Proteins of the detergent-soluble cellular fraction of human iPSC-derived kidney organoids at day 14 of differentiation [1-293 of 4112]

Human induced pluripotent stem cells were differentiated into kidney organoids. They were first induced toward intermediate mesoderm with the WNT activator CHIR99021 and FGF9, then pelleted into three-dimensional organoids on day 7 and grown on membrane inserts. At day 14 of the overall protocol, pooled organoids were extracted first with a Triton buffer and then with an alkaline detergent buffer. The two soluble extracts were combined into a cellular fraction, leaving an insoluble matrix-enriched pellet for separate analysis.

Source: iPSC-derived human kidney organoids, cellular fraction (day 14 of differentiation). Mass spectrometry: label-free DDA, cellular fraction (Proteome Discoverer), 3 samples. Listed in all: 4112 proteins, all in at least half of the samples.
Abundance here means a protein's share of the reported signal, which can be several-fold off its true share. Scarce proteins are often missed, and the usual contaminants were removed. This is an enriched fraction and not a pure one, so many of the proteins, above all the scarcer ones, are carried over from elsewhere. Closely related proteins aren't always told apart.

• TUBB [2%, annotated in: cytoplasm and cytoskeleton]
• TUBA1A [1.5%, annotated in: cytoplasm and cytoskeleton]
• HSP90AB1 [1.4%, annotated in: cytoplasm and melanosome]
• GAPDH [1.3%, annotated in: cytoplasm and cytosol]
• H4C1 [1.1%, annotated in: nucleus and chromosome]
• EEF1A1 [1%]
• HNRNPH2 [0.96%, annotated in: nucleus and nucleoplasm]
• HSPA8 [0.96%, annotated in: cytoplasm and melanosome]
• VIM [0.95%, annotated in: cytoplasm and cytoskeleton]
• HSPD1 [0.95%, annotated in: mitochondrion]
• PPIA [0.87%, annotated in: cytoplasm and secreted]
• ATP5F1A [0.85%, annotated in: mitochondrion and cell membrane]
• SFPQ [0.82%, annotated in: nucleus and cytoplasm]
• H1-2 [0.79%, annotated in: nucleus and chromosome]
• ATP5B [0.74%]
• HSPA5 [0.67%, annotated in: endoplasmic reticulum and melanosome]
• HSP90B1 [0.63%, annotated in: endoplasmic reticulum and sarcoplasmic reticulum lumen]
• LDHB [0.56%, annotated in: cytoplasm and mitochondrion]
• NCL [0.56%, annotated in: nucleus and nucleolus]
• HNRNPK [0.55%]
• HNRNPA2B1 [0.52%, annotated in: nucleus and nucleoplasm]
• EEF2 [0.51%, annotated in: cytoplasm and nucleus]
• NONO [0.51%, annotated in: nucleus and nucleolus]
• ENO1 [0.51%, annotated in: cytoplasm and cell membrane]
• PRKDC [0.49%, annotated in: nucleus and nucleolus]
• PDIA3 [0.47%]
• SLC25A6 [0.47%, annotated in: mitochondrion and membrane]
• HNRNPU [0.44%, annotated in: nucleus and chromosome]
• PKM [0.44%, annotated in: cytoplasm and nucleus]
• hCG_2039566 [0.43%]
• H3-3A [0.42%, annotated in: nucleus and chromosome]
• HMGB1 [0.41%, annotated in: nucleus and chromosome]
• HSP90AA1 [0.4%, annotated in: nucleus and cytoplasm]
• HNRNPA1 [0.4%, annotated in: nucleus and cytoplasm]
• LMNB1 [0.4%, annotated in: nucleus]
• FASN [0.39%, annotated in: cytoplasm and melanosome]
• SLC25A3 [0.38%]
• DDX17 [0.38%]
• HNRNPD [0.38%]
• CLTC [0.37%]
• PRDX1 [0.37%, annotated in: cytoplasm and melanosome]
• IDH2 [0.36%, annotated in: mitochondrion]
• PTBP1 [0.36%, annotated in: nucleus]
• FLNA [0.35%, annotated in: cytoplasm and cell cortex]
• H1-5 [0.34%, annotated in: nucleus and chromosome]
• HNRNPH1 [0.34%, annotated in: nucleus and nucleoplasm]
• YWHAZ [0.32%, annotated in: cytoplasm and melanosome]
• cDNA FLJ61290, highly similar to Neutral alpha-glucosidase AB (B4DJ30) [0.32%]
• CKAP4 [0.31%, annotated in: endoplasmic reticulum and cell membrane]
• MDH2 [0.31%]
• ILF3 [0.31%, annotated in: nucleus and nucleolus]
• DYNC1H1 [0.31%, annotated in: cytoplasm and cytoskeleton]
• RPL4 [0.31%, annotated in: cytoplasm]
• SERPINH1 [0.3%, annotated in: endoplasmic reticulum]
• HSPA9 [0.3%]
• UBA1 [0.3%, annotated in: cytoplasm and mitochondrion]
• RACK1 [0.3%, annotated in: cell membrane and cytoplasm]
• TPI1 [0.29%, annotated in: cytoplasm]
• EIF4A1 [0.29%]
• H2BC21 [0.29%, annotated in: nucleus and chromosome]
• PHB2 [0.29%, annotated in: mitochondrion and cytoplasm]
• HNRNPL [0.29%]
• TKT [0.28%]
• NPM1 [0.27%, annotated in: nucleus and nucleolus]
• VCP [0.27%, annotated in: cytoplasm and cytosol]
• PRDX2 [0.27%, annotated in: cytoplasm]
• MSN [0.26%, annotated in: cell membrane and cytoplasm]
• DHX9 [0.26%, annotated in: nucleus and nucleoplasm]
• RAN [0.26%]
• RPL3 [0.26%, annotated in: nucleus and nucleolus]
• RPS3A [0.26%, annotated in: cytoplasm and nucleus]
• HSPE1 [0.26%, annotated in: mitochondrion]
• RPL7A [0.26%, annotated in: cytoplasm]
• HMGB2 [0.25%, annotated in: nucleus and chromosome]
• CFL1 [0.25%]
• XRCC6 [0.25%, annotated in: nucleus and chromosome]
• DPYSL2 [0.25%, annotated in: cytoplasm and cytosol]
• XRCC5 [0.25%, annotated in: nucleus and nucleolus]
• PFN1 [0.24%, annotated in: cytoplasm and cytoskeleton]
• HNRNPA3 [0.24%, annotated in: nucleus]
• ANXA6 [0.24%]
• FSCN1 [0.24%, annotated in: cytoplasm and cytosol]
• RPL7 [0.24%, annotated in: cytoplasm]
• TRIM28 [0.23%, annotated in: nucleus]
• DDX39B [0.23%, annotated in: nucleus and cytoplasm]
• ALDOA [0.23%, annotated in: cytoplasm and myofibril]
• TUFM [0.23%, annotated in: mitochondrion]
• YWHAE [0.23%, annotated in: nucleus and cytoplasm]
• KHSRP [0.23%, annotated in: nucleus and cytoplasm]
• RPL26 [0.23%, annotated in: cytoplasm]
• IGF2BP1 [0.23%, annotated in: nucleus and cytoplasm]
• GOT2 [0.22%]
• RPS3 [0.22%, annotated in: cytoplasm and nucleus]
• SND1 [0.22%]
• PARP1 [0.22%]
• SPTAN1 [0.22%, annotated in: cytoplasm and cytoskeleton]
• SHMT2 [0.21%, annotated in: mitochondrion and cytoplasm]
• FUBP1 [0.21%, annotated in: nucleus]
• PDIA4 [0.2%, annotated in: endoplasmic reticulum and melanosome]
• MYH9 [0.2%, annotated in: cytoplasm and cytoskeleton]
• FUS [0.2%]
• RPL6 [0.2%, annotated in: cytoplasm and cytosol]
• RPN1 [0.2%, annotated in: endoplasmic reticulum and melanosome]
• PPIB [0.2%]
• PHB1 [0.19%, annotated in: mitochondrion and nucleus]
• VDAC1 [0.19%, annotated in: mitochondrion and cell membrane]
• ACTC1 [0.19%]
• SPTBN1 [0.19%, annotated in: cytoplasm and cytoskeleton]
• PDIA6 [0.19%, annotated in: endoplasmic reticulum and cell membrane]
• GSTP1 [0.19%, annotated in: cytoplasm and mitochondrion]
• PHGDH [0.19%]
• LRPPRC [0.19%, annotated in: mitochondrion and nucleus]
• NME1-NME2 [0.19%]
• RPS8 [0.19%, annotated in: cytoplasm and membrane]
• ATP5PO [0.18%, annotated in: mitochondrion]
• HNRNPM [0.18%, annotated in: nucleus and nucleolus]
• PGK1 [0.18%, annotated in: cytoplasm and cytosol]
• HNRNPC [0.18%]
• CCT8 [0.17%, annotated in: cytoplasm and cytoskeleton]
• RPS9 [0.17%, annotated in: cytoplasm and nucleus]
• CCT2 [0.17%, annotated in: cytoplasm]
• RPL5 [0.17%, annotated in: cytoplasm and nucleus]
• YWHAQ [0.17%, annotated in: cytoplasm]
• PABPC1 [0.16%, annotated in: cytoplasm and stress granule]
• CCT3 [0.16%]
• VDAC2 [0.16%]
• RPL13A [0.16%]
• RPL10A [0.16%, annotated in: cytoplasm]
• RPS27A [0.16%, annotated in: cytoplasm and nucleus]
• RCC2 [0.16%, annotated in: nucleus and nucleolus]
• H1-10 [0.16%, annotated in: nucleus and chromosome]
• SRSF1 [0.15%]
• BSG [0.15%]
• RPL18 [0.15%]
• PRDX3 [0.15%, annotated in: mitochondrion and cytoplasm]
• ALDH7A1 [0.15%, annotated in: cytoplasm and cytosol]
• CCT5 [0.15%]
• RPL8 [0.15%, annotated in: cytoplasm]
• HSD17B4 [0.15%]
• GDI2 [0.15%]
• C1QBP [0.15%]
• RPLP0 [0.14%, annotated in: nucleus and cytoplasm]
• RBMX [0.14%, annotated in: nucleus]
• ACTN4 [0.14%, annotated in: nucleus and cytoplasm]
• KRT8 [0.14%, annotated in: cytoplasm and nucleus]
• MATR3 [0.14%]
• RPS2 [0.14%, annotated in: cytoplasm and nucleus]
• HADHA [0.14%, annotated in: mitochondrion]
• KHDRBS1 [0.14%]
• HSPA1B [0.14%]
• GNB1 [0.14%]
• GNAI2 [0.13%, annotated in: cytoplasm and cytoskeleton]
• EIF5A [0.13%]
• SRSF3 [0.13%, annotated in: nucleus and cytoplasm]
• CS [0.13%, annotated in: mitochondrion]
• HADHB [0.13%, annotated in: mitochondrion and endoplasmic reticulum]
• CCT4 [0.13%, annotated in: cytoplasm and melanosome]
• PCBP1 [0.13%, annotated in: nucleus and cytoplasm]
• RPL13 [0.13%, annotated in: cytoplasm]
• EEF1G [0.13%]
• RPS16 [0.13%, annotated in: cytoplasm and nucleus]
• ATP1A1 [0.13%, annotated in: cell membrane and basolateral cell membrane]
• H2BC18 [0.13%, annotated in: nucleus and chromosome]
• SYNCRIP [0.13%, annotated in: cytoplasm and microsome]
• DDX5 [0.13%]
• RPL14 [0.13%]
• RPS19 [0.13%, annotated in: cytoplasm and nucleus]
• PRPF8 [0.12%, annotated in: nucleus]
• TCP1 [0.12%, annotated in: cytoplasm and cytosol]
• RPL32 [0.12%]
• P4HB [0.12%, annotated in: endoplasmic reticulum and melanosome]
• SET [0.12%, annotated in: cytoplasm and cytosol]
• EIF3A [0.12%]
• ATP5C1 [0.12%]
• TLN1 [0.12%, annotated in: cell projection and ruffle membrane]
• GLUD1 [0.12%, annotated in: mitochondrion and endoplasmic reticulum]
• CHD4 [0.12%]
• LMNB2 [0.12%, annotated in: nucleus]
• UQCRC1 [0.12%, annotated in: mitochondrion]
• MYH10 [0.12%, annotated in: cell projection and lamellipodium]
• CCT6A [0.11%]
• PCNA [0.11%, annotated in: nucleus]
• NUMA1 [0.11%, annotated in: nucleus and nucleoplasm]
• PGAM1 [0.11%]
• SF3B3 [0.11%, annotated in: nucleus]
• SNRNP200 [0.11%, annotated in: nucleus]
• PRKCSH [0.11%]
• RPS5 [0.11%]
• TPM3 [0.11%]
• FLNB [0.11%, annotated in: cytoplasm and cell cortex]
• RPL27 [0.11%, annotated in: cytoplasm and cytosol]
• RPS12 [0.11%, annotated in: cytoplasm and nucleus]
• RPL23A [0.11%]
• ALDOC [0.11%]
• STIP1 [0.11%]
• RAB11A [0.11%, annotated in: cell membrane and endosome membrane]
• HSD17B10 [0.1%, annotated in: mitochondrion]
• SNRPD2 [0.1%, annotated in: cytoplasm and cytosol]
• TOP1 [0.1%, annotated in: nucleus and nucleolus]
• KPNB1 [0.1%, annotated in: cytoplasm and nucleus]
• PCYOX1 [0.1%, annotated in: lysosome]
• AHCY [0.1%, annotated in: cytoplasm and melanosome]
• ILF2 [0.1%, annotated in: nucleus and nucleolus]
• CCT7 [0.1%, annotated in: cytoplasm]
• ALDH2 [0.099%, annotated in: mitochondrion]
• TMPO [0.098%, annotated in: nucleus and chromosome]
• DLD [0.097%]
• CANX [0.097%, annotated in: endoplasmic reticulum and mitochondrion]
• PA2G4 [0.097%, annotated in: cytoplasm and nucleus]
• RPS4X [0.097%, annotated in: cytoplasm and nucleus]
• EEF1D [0.096%, annotated in: nucleus]
• ACO2 [0.096%, annotated in: mitochondrion]
• RPS14 [0.096%, annotated in: cytoplasm and nucleus]
• RPL18A [0.096%, annotated in: cytoplasm]
• NIPSNAP1 [0.096%, annotated in: mitochondrion]
• RHOA [0.095%, annotated in: cell membrane and cytoplasm]
• ECHS1 [0.094%, annotated in: mitochondrion]
• LDHA [0.094%, annotated in: cytoplasm]
• PAICS [0.093%]
• SNRPB [0.093%]
• TUBB4B [0.092%]
• ELAVL1 [0.092%, annotated in: cytoplasm and nucleus]
• RPL21 [0.092%, annotated in: cytoplasm and cytosol]
• RAB7A [0.092%, annotated in: cytoplasmic vesicle and phagosome membrane]
• HNRNPF [0.091%, annotated in: nucleus and nucleoplasm]
• PEBP1 [0.091%, annotated in: cytoplasm]
• KRT19 [0.091%]
• SLC25A1 [0.09%]
• FTH1 [0.09%]
• RPL15 [0.09%, annotated in: cytoplasm]
• APEX1 [0.09%, annotated in: nucleus and nucleolus]
• SEPTIN2 [0.089%, annotated in: cytoplasm and cytoskeleton]
• PGD [0.089%, annotated in: cytoplasm]
• MFGE8 [0.088%, annotated in: membrane and secreted]
• KRT18 [0.087%, annotated in: nucleus and cytoplasm]
• Heparin-binding protein HBp15 (Q7Z4W8) [0.087%]
• CRABP2 [0.087%, annotated in: cytoplasm and endoplasmic reticulum]
• HNRNPR [0.086%, annotated in: nucleus and microsome]
• ANP32A [0.085%, annotated in: nucleus and cytoplasm]
• ACAA2 [0.085%, annotated in: mitochondrion]
• RPL19 [0.085%, annotated in: cytoplasm]
• RAB1A [0.085%, annotated in: Golgi and endoplasmic reticulum]
• DBN1 [0.085%, annotated in: cytoplasm and cell projection]
• PRDX6 [0.084%, annotated in: cytoplasm and lysosome]
• ST13 [0.084%, annotated in: cytoplasm]
• RTCB [0.084%, annotated in: nucleus and cytoplasm]
• G3BP1 [0.084%, annotated in: cytoplasm and cytosol]
• SSBP1 [0.084%, annotated in: mitochondrion]
• DDOST [0.084%, annotated in: endoplasmic reticulum]
• RPSA [0.083%, annotated in: cell membrane and cytoplasm]
• MDK [0.083%, annotated in: secreted]
• UQCRC2 [0.083%, annotated in: mitochondrion]
• ARF1 [0.083%, annotated in: Golgi and synapse]
• FABP5 [0.083%, annotated in: cytoplasm and nucleus]
• CAND1 [0.083%, annotated in: cytoplasm and nucleus]
• ATP2A2 [0.083%, annotated in: endoplasmic reticulum and sarcoplasmic reticulum membrane]
• APMAP [0.083%, annotated in: membrane]
• NDUFS1 [0.082%, annotated in: mitochondrion]
• HSPA4 [0.082%, annotated in: cytoplasm]
• SFXN1 [0.082%, annotated in: mitochondrion]
• RPN2 [0.082%, annotated in: endoplasmic reticulum]
• SRSF7 [0.082%, annotated in: nucleus and cytoplasm]
• SNRPD3 [0.081%, annotated in: cytoplasm and cytosol]
• RPS20 [0.081%, annotated in: cytoplasm]
• FKBP10 [0.081%, annotated in: endoplasmic reticulum]
• ITGB1 [0.08%, annotated in: cell membrane and cell projection]
• ALDH18A1 [0.079%, annotated in: mitochondrion]
• STMN1 [0.079%, annotated in: cytoplasm and cytoskeleton]
• ATIC [0.078%, annotated in: cytoplasm and cytosol]
• MCM5 [0.078%, annotated in: nucleus and chromosome]
• HNRNPA0 [0.078%, annotated in: nucleus]
• PARK7 [0.078%, annotated in: cell membrane and cytoplasm]
• ANXA2 [0.078%, annotated in: secreted and extracellular space]
• HYOU1 [0.078%, annotated in: endoplasmic reticulum]
• NCAM1 [0.078%]
• RPL12 [0.077%, annotated in: cytoplasm]
• DHX15 [0.077%, annotated in: nucleus and nucleolus]
• RPL9 [0.077%, annotated in: cytoplasm]
• DDB1 [0.077%, annotated in: cytoplasm and nucleus]
• RPS18 [0.077%, annotated in: cytoplasm]
• DDX3X [0.077%, annotated in: cell membrane and nucleus]
• SEPTIN11 [0.077%]
• RPL31 [0.076%, annotated in: cytoplasm]
• FKBP3 [0.076%, annotated in: nucleus]
• PRPF19 [0.076%, annotated in: nucleus and nucleoplasm]
• IGF2R [0.075%, annotated in: Golgi and endosome membrane]
• RPL30 [0.075%]
• ACLY [0.075%, annotated in: cytoplasm and cytosol]
• RPS15A [0.074%, annotated in: cytoplasm and nucleus]
• TPR [0.073%, annotated in: nucleus and nuclear pore complex]
• CAP1 [0.073%]
• SERBP1 [0.073%, annotated in: cytoplasm and nucleus]
• IGF2BP3 [0.073%, annotated in: nucleus and cytoplasm]

The most abundant proteins are general cell machinery: tubulins, chaperones such as HSP90 and HSC70, glycolytic enzymes, histones and hnRNPs. This fits a soluble whole-cell extract and not a specialised kidney signature, as expected for organoids at an early stage. The three replicates are separate differentiations of a single iPSC line from one donor, so they do not capture variation between individuals.